# GNAI3, G protein subunit alpha i3 in Felis catus

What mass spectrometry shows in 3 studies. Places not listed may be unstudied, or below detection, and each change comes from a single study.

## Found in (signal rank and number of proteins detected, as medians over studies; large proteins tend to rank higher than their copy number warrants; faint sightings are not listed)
connective tissue — no. 690 of 1800 (1 study)
oocytes — no. 1100 of 3200 (1 study)
renal cortex — no. 980 of 2600 (1 study)